MRPS34 Small ribosomal subunit protein mS34, Homo sapiens (entries 1 to 249 of 749)

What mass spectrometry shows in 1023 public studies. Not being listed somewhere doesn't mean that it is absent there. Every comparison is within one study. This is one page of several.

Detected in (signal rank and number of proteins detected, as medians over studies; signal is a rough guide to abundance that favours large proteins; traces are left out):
- PEO1 cells: rank 210 of 6300 (1 study)
- OV231 cells: rank 250 of 7200 (1 study)
- vertebra bone marrow: rank 370 of 5400 (1 study)
- OV81.2 cells: rank 550 of 7200 (1 study)
- pelvis bone marrow: rank 590 of 5500 (1 study)
- rectal cancer: rank 530 of 4000 (1 study)
- jejunal enteroids: rank 750 of 6700 (1 study)
- glioma stem cells: rank 780 of 7000 (3 studies, 350 to 2300)
- OVCAR-3 cells: rank 900 of 8700 (2 studies, 290 to 1500)
- N/TERT-1 keratinocytes: rank 880 of 6900 (1 study)
- skull bone marrow: rank 710 of 4300 (1 study)
- NCI-H23 cells: rank 800 of 5400 (2 studies, 420 to 1200)
- colon goblet cells: rank 930 of 6800 (1 study)
- transplanted colon organoids: rank 780 of 4700 (1 study)
- QBI-293 cells: rank 970 of 7000 (1 study)
- glioblastoma primary cells: rank 690 of 3200 (1 study)
- interventricular septum: rank 900 of 5400 (1 study)
- SW1463 cells: rank 1200 of 8600 (1 study)
- HEK293T cells (Homo sapiens with Severe acute respiratory syndrome coronavirus 2): rank 940 of 5200 (1 study)
- lymphoma cell lines: rank 1300 of 9100 (1 study)
- HT-29 cells: rank 1100 of 7100 (6 studies, 340 to 4400)
- H1299 cells: rank 1200 of 7300 (3 studies, 730 to 2100)
- brain endothelial cells: rank 1300 of 8500 (1 study)
- KM12C cells: rank 1200 of 6800 (1 study)
- KM12SM cells: rank 1200 of 6700 (1 study)
- valve interstitial cells: rank 1300 of 7600 (1 study)
- EGI-1 cells: rank 1100 of 5800 (1 study)
- A375R cells: rank 1100 of 5600 (1 study)
- jejunal enterocytes: rank 1200 of 6200 (1 study)
- A2780 cells: rank 1200 of 6100 (4 studies, 640 to 2500)
- pancreatic islets: rank 1300 of 6900 (1 study)
- iPSC-derived cardiomyocytes: rank 1200 of 6100 (6 studies, 910 to 3500)
- lung endothelial cells: rank 1400 of 8500 (1 study)
- jejunal mucosa: rank 1200 of 6400 (1 study)
- CD4+ T cells: rank 1400 of 7700 (2 studies, 820 to 1900)
- T-REx-293 cells: rank 1300 of 7100 (2 studies, 540 to 2100)
- kidney endothelial cells: rank 1400 of 8500 (1 study)
- MDA-MB-415 cells: rank 1000 of 4000 (1 study)
- DAOY cells: rank 1200 of 5900 (2 studies, 1100 to 1300)
- prostate cancer cells: rank 1500 of 8400 (2 studies, 1200 to 1700)
- colon organoids: rank 1200 of 5400 (2 studies, 900 to 1500)
- MOLM-13 cells: rank 1200 of 5800 (3 studies, 1100 to 2300)
- trophectoderm-like cells: rank 1500 of 8600 (1 study)
- Huh1 cells: rank 1200 of 5900 (2 studies, 730 to 1800)
- prostate tumor orthograft (Homo sapiens with Mus musculus): rank 890 of 3000 (1 study)
- RD cells: rank 1400 of 7700 (2 studies, 1400 to 1500)
- telencephalic organoids: rank 1300 of 5900 (1 study)
- EBC-1 cells: rank 1400 of 7100 (1 study)
- induced hepatocytes: rank 1300 of 5900 (1 study)
- bladder cancer cell lines: rank 1200 of 4900 (1 study)
- cultured cancer cells: rank 1500 of 8300 (1 study)
- KCNR cells: rank 1600 of 8700 (1 study)
- Calu-3 cells: rank 1500 of 7400 (2 studies, 1300 to 1600)
- ChiPS4 cells: rank 1100 of 3900 (1 study)
- H441 cells: rank 1500 of 7700 (2 studies, 1400 to 1600)
- gastric cancer cell lines: rank 1500 of 7500 (1 study)
- HEK293A cells: rank 1100 of 4400 (1 study)
- MEG-01 cells: rank 1500 of 7300 (2 studies, 720 to 2200)
- T-ALL cells: rank 1200 of 4800 (2 studies, 290 to 2100)
- liver endothelial cells: rank 1600 of 8400 (1 study)
- 22Rv1 cells: rank 1200 of 5100 (9 studies, middle half 910 to 1500)
- proximal tubular epithelial cells: rank 1400 of 6400 (1 study)
- Mast97 cells: rank 1600 of 8700 (1 study)
- T24 cells: rank 1300 of 5700 (3 studies, 1100 to 3300)
- Huh7 cells (Homo sapiens with MERS coronavirus): rank 1500 of 6900 (1 study)
- heart left ventricle: rank 1300 of 5500 (3 studies, 860 to 1700)
- NCI-H292 cells: rank 800 of 2000 (1 study)
- NBL-S cells: rank 1100 of 3900 (1 study)
- skeletal muscle fibers: rank 770 of 1800 (3 studies, 700 to 1000)
- stem cell-derived islets: rank 1200 of 4700 (1 study)
- SW620 cells: rank 1300 of 5000 (6 studies, 890 to 1400)
- neural progenitor cells: rank 1600 of 7300 (3 studies, 1500 to 2400)
- LNCaP AI cells: rank 1500 of 6700 (1 study)
- OECM-1 cells: rank 1500 of 6700 (1 study)
- BT12 cells: rank 890 of 2400 (1 study)
- KM12 cells: rank 1400 of 5500 (2 studies, 510 to 2200)
- LNCaP cells: rank 1400 of 6000 (7 studies, 820 to 1900)
- ERα-CALUX cells: rank 1300 of 4700 (1 study)
- BE(2)-C cells: rank 1400 of 5400 (2 studies, 1000 to 1700)
- HEK293T cells: rank 1400 of 5400 (41 studies, middle half 980 to 2100)
- glioblastoma stem cells: rank 1000 of 2900 (2 studies, 870 to 1200)
- cardiac endothelial cells: rank 1700 of 8400 (1 study)
- PSN1 cells: rank 1800 of 8900 (1 study)
- SQ20B cells: rank 1100 of 3200 (1 study)
- Calu-3 cells (Homo sapiens with Severe acute respiratory syndrome coronavirus 2): rank 1600 of 7400 (3 studies, 1600 to 2900)
- SH-SY5Y cells: rank 1700 of 7500 (13 studies, middle half 1600 to 2900)
- HepG2 cells: rank 1500 of 6000 (20 studies, middle half 1000 to 1800)
- LS180 cells: rank 2000 of 11000 (1 study)
- SK-N-BE(2)-C cells: rank 1300 of 4700 (1 study)
- MAST109 cells: rank 1800 of 8700 (1 study)
- MelJuSo cells: rank 1400 of 5000 (2 studies, 1200 to 1600)
- MCF10A cells: rank 1500 of 6000 (8 studies, middle half 1200 to 1800)
- intermediate monocytes: rank 1200 of 4100 (1 study)
- occipital artery: rank 1300 of 4200 (1 study)
- MV4-11 cells: rank 1500 of 6300 (6 studies, 1000 to 3000)
- hESC-derived organoids: rank 1600 of 7200 (1 study)
- LUHMES cells: rank 1300 of 4700 (2 studies, 960 to 1700)
- imBMEP-A cells: rank 1200 of 3500 (1 study)
- SK-MEL-28 cells: rank 1600 of 7000 (2 studies, 1300 to 1900)
- HEK293 cells: rank 1500 of 6000 (43 studies, middle half 1200 to 1900)
- left ventricle myocardium: rank 1000 of 2800 (1 study)
- 1321N1 cells: rank 2000 of 11000 (1 study)
- OKF6/TERT1 cells: rank 1300 of 4100 (1 study)
- cancer-associated fibroblasts: rank 1600 of 6700 (2 studies, 1600 to 1700)
- HEK293 Flp-In cells: rank 1800 of 8400 (1 study)
- SK-N-SH cells (Homo sapiens with Severe acute respiratory syndrome coronavirus 2): rank 1400 of 4600 (1 study)
- blood outgrowth endothelial cells: rank 1800 of 8300 (1 study)
- limbal epithelial stem cells: rank 1300 of 4100 (1 study)
- SW480 cells: rank 1600 of 6500 (9 studies, middle half 1000 to 2000)
- induced pluripotent stem cells: rank 1700 of 7300 (18 studies, middle half 1200 to 2500)
- Huh7 cells: rank 1700 of 7300 (10 studies, middle half 1500 to 2000)
- LX-2 cells: rank 1700 of 7300 (2 studies, 1400 to 2000)
- iPS cells: rank 1600 of 6700 (2 studies, 1000 to 2200)
- MD55A3 cells: rank 1800 of 7700 (1 study)
- right atrial appendage: rank 1300 of 3900 (1 study)
- low-grade serous ovarian carcinoma cell lines: rank 1500 of 5500 (1 study)
- AC16 cells: rank 1600 of 6500 (2 studies, 1200 to 2100)
- Panc-1 cells: rank 1600 of 6600 (5 studies, 880 to 3000)
- right atrium: rank 1500 of 5200 (2 studies, 1400 to 1500)
- RH36 cells: rank 1300 of 4300 (1 study)
- NB1 cells: rank 1900 of 8300 (2 studies, 1100 to 2600)
- aortic endothelial cells: rank 1600 of 6100 (2 studies, 1300 to 1900)
- NCI-H1975 cells: rank 1800 of 7900 (1 study)
- A375 cells: rank 1600 of 5800 (11 studies, middle half 1300 to 2500)
- left ventricle: rank 1500 of 5000 (5 studies, 1400 to 4000)
- temporal artery: rank 1300 of 4200 (1 study)
- U-87 MG cells: rank 1800 of 7900 (2 studies, 1400 to 2300)
- mesenchymal stem cells: rank 1700 of 6800 (3 studies, 840 to 3200)
- HSC-6 cells: rank 1200 of 3200 (1 study)
- A549 cells (Homo sapiens with Human adenovirus C serotype 5): rank 1600 of 5600 (1 study)
- BLM cells: rank 1800 of 7700 (1 study)
- KYSE-270 cells: rank 1900 of 8300 (1 study)
- tumor pericytes: rank 1600 of 5600 (1 study)
- OE33 cells: rank 1400 of 4600 (2 studies, 890 to 2000)
- VL-17A cells: rank 1600 of 6100 (1 study)
- H4 cells: rank 1500 of 5100 (1 study)
- naive pluripotent stem cells: rank 1400 of 4300 (1 study)
- skin organoid epidermis: rank 1800 of 7100 (1 study)
- kidney tubulointerstitium: rank 1800 of 6800 (1 study)
- soleus muscle: rank 1300 of 3600 (1 study)
- JSQ-3 cells: rank 1200 of 3300 (1 study)
- heart: rank 1400 of 4300 (2 studies, 820 to 2000)
- A549 cells (Homo sapiens with Influenza B virus): rank 1600 of 5300 (1 study)
- iPSC-derived microglia: rank 1700 of 6500 (3 studies, 1100 to 4200)
- SK-N-BE(2) cells: rank 1800 of 6600 (2 studies, 1600 to 1900)
- PC-3 cells: rank 1700 of 6400 (9 studies, middle half 1600 to 2100)
- SK-MEL-147 cells: rank 1900 of 8000 (1 study)
- A431 cells: rank 1900 of 7900 (3 studies, 1500 to 2400)
- ReN-derived astrocytes: rank 1000 of 2300 (1 study)
- SK-MEL-2 cells: rank 1800 of 6600 (1 study)
- HCC1937 cells: rank 1400 of 4100 (1 study)
- HT-1080 cells: rank 1600 of 5000 (5 studies, 1300 to 2500)
- IMR-90 cells: rank 1900 of 7500 (1 study)
- 293T cells (Homo sapiens with Severe acute respiratory syndrome coronavirus 2): rank 1900 of 7600 (1 study)
- TEX cells: rank 1800 of 6800 (1 study)
- oral squamous cell carcinoma: rank 1500 of 4600 (1 study)
- BT-20 cells: rank 1700 of 6000 (2 studies, 1100 to 2400)
- skin tumor: rank 1800 of 6500 (1 study)
- CuFi-5 cells: rank 1300 of 3700 (1 study)
- HMy2.C1R cells: rank 2000 of 7700 (1 study)
- LS174T cells: rank 1500 of 4700 (2 studies, 1500 to 1600)
- endothelial colony forming cells: rank 2000 of 8300 (1 study)
- enteroids: rank 1800 of 6300 (1 study)
- 143B cells: rank 1500 of 4500 (1 study)
- colorectal adenoma: rank 1600 of 5200 (2 studies, 1300 to 1900)
- duodenum: rank 860 of 1500 (1 study)
- Expi293F cells: rank 1300 of 3400 (1 study)
- HAP1 cells: rank 1900 of 7000 (12 studies, middle half 1300 to 2200)
- melanoma: rank 1900 of 7300 (3 studies, 1800 to 4000)
- SCC61 cells: rank 1300 of 3300 (1 study)
- HUVEC: rank 1800 of 6500 (5 studies, 1500 to 3700)
- SCC-25 cells: rank 1300 of 3300 (1 study)
- iPSC-derived endothelial cells: rank 1900 of 6700 (1 study)
- DU145 cells: rank 1800 of 6200 (2 studies, 1000 to 2600)
- iPSC-derived cardiac cells: rank 1900 of 6800 (1 study)
- left atrium: rank 1700 of 5300 (1 study)
- exocrine pancreas: rank 1800 of 5800 (2 studies, 1400 to 2100)
- pelvis: rank 1700 of 5400 (1 study)
- C-28/I2 cells: rank 1400 of 3800 (1 study)
- microglia: rank 2000 of 7200 (1 study)
- NCI-H660 cells: rank 2300 of 9500 (1 study)
- H4 neuroglioma cells: rank 1400 of 3500 (1 study)
- GSC456 glioblastoma stem cells: rank 2000 of 7000 (1 study)
- myocardium: rank 1300 of 2800 (1 study)
- T47D cells: rank 1500 of 4300 (8 studies, middle half 1200 to 2100)
- OMM2.3 cells: rank 1400 of 3300 (1 study)
- HepAD38 cells: rank 1600 of 4400 (1 study)
- SNU-C5 cells (Homo sapiens with Escherichia coli): rank 2300 of 9100 (1 study)
- bone marrow mesenchymal stem cells: rank 1500 of 4000 (3 studies, 1200 to 2000)
- HaCaT cells: rank 1800 of 5800 (5 studies, 720 to 2200)
- iPSC-derived myoblasts: rank 1800 of 5700 (1 study)
- HCT116 cells: rank 1800 of 5600 (30 studies, middle half 1600 to 2200)
- KM12L4a cells: rank 1800 of 5600 (1 study)
- PNT1A cells: rank 1700 of 5300 (1 study)
- triple-negative breast cancer cells: rank 1100 of 2300 (1 study)
- A549 cells: rank 1900 of 6300 (25 studies, middle half 1700 to 2200)
- skull: rank 1400 of 3300 (1 study)
- PLB-985 cells: rank 1900 of 5900 (1 study)
- ME-1 cells: rank 1800 of 5800 (1 study)
- breast tumor: rank 1600 of 4600 (3 studies, 1500 to 2400)
- MDA-MB-468 cells: rank 1800 of 5600 (5 studies, 1500 to 3000)
- 293T cells: rank 1800 of 5400 (2 studies, 1700 to 1900)
- SK-BR-3 cells: rank 1800 of 5600 (3 studies, 1200 to 2800)
- AMO-1 cells: rank 1500 of 3900 (2 studies, 910 to 2100)
- DLD-1 cells: rank 1700 of 4600 (7 studies, 1300 to 2500)
- MFM223 and MDA-MB-231 cells: rank 2000 of 6900 (1 study)
- osteosarcoma cells: rank 2100 of 7100 (1 study)
- MIA PaCa-2 cells: rank 1900 of 6100 (9 studies, middle half 1500 to 2400)
- A549 cells (Homo sapiens with Simian adenovirus Y25 with Severe acute respiratory syndrome coronavirus 2): rank 2000 of 6400 (1 study)
- neurons: rank 1900 of 5800 (1 study)
- Ramos cells: rank 1700 of 4500 (5 studies, 950 to 2300)
- Merkel cell carcinoma xenograft tumor (Homo sapiens with Mus musculus): rank 2500 of 11000 (1 study)
- K562 cells: rank 1900 of 6000 (22 studies, middle half 1400 to 2600)
- adrenal gland: rank 2100 of 6900 (2 studies, 760 to 3400)
- colorectal cancer organoids: rank 2000 of 6200 (3 studies, 1100 to 2300)
- pancreatic cancer cells: rank 2000 of 6300 (3 studies, 640 to 4400)
- Jurkat cells: rank 2000 of 6500 (14 studies, middle half 1800 to 2300)
- RD cells (Homo sapiens with Enterovirus A71): rank 1300 of 2600 (1 study)
- HL-60 cells: rank 1900 of 5500 (4 studies, 980 to 2700)
- HEL cells: rank 1900 of 5500 (1 study)
- HD-MB03 cells: rank 1700 of 4300 (2 studies, 1400 to 1900)
- SNU-C5 cells: rank 2300 of 8000 (1 study)
- UMRC-2 cells: rank 1300 of 2400 (1 study)
- ACH-3P cells: rank 1300 of 2600 (1 study)
- BT-474 cells: rank 2000 of 5800 (4 studies, 1400 to 3000)
- astrocytes (Homo sapiens with Human immunodeficiency virus 1 with Severe acute respiratory syndrome coronavirus 2): rank 1900 of 5600 (1 study)
- brain organoids (Homo sapiens with Oropouche virus): rank 1800 of 5200 (1 study)
- H460 cells: rank 2100 of 6500 (1 study)
- medulloblastoma tumor: rank 2300 of 8300 (1 study)
- skin: rank 1800 of 4700 (3 studies, 1400 to 3600)
- A549 cells (Homo sapiens with Severe acute respiratory syndrome coronavirus 2): rank 1600 of 4100 (4 studies, 1400 to 1900)
- RPE1 cells: rank 1700 of 4600 (3 studies, 1200 to 2900)
- Ewing sarcoma xenograft tumors (Homo sapiens with Mus musculus): rank 1900 of 5600 (1 study)
- double-positive cells: rank 2000 of 5800 (1 study)
- UM-UC-3 cells: rank 1700 of 4100 (2 studies, 1600 to 1800)
- GAMG cells: rank 2200 of 7000 (2 studies, 2000 to 2400)
- giant cell tumor of bone cells: rank 2200 of 7000 (1 study)
- NLF cells: rank 1600 of 3600 (1 study)
- Caco-2 cells: rank 1900 of 5200 (5 studies, 1500 to 3600)
- MCF-7 cells: rank 1800 of 5000 (25 studies, middle half 1200 to 2600)
- glioblastoma cells: rank 2100 of 6400 (5 studies, 1200 to 5600)
- diffuse intrinsic pontine glioma cells: rank 1300 of 2600 (1 study)
- SW1990 cells: rank 2200 of 7000 (1 study)
- hepatocytes: rank 1800 of 4500 (5 studies, 1600 to 2100)
- 1411H cells: rank 1200 of 2100 (1 study)
- liver sinusoidal endothelial cells: rank 2200 of 6800 (1 study)
- Hs 766T cells: rank 1400 of 2700 (1 study)
- iPSC-derived neurons: rank 2200 of 6800 (6 studies, 790 to 4000)
- cardiac microtissue: rank 1500 of 3300 (1 study)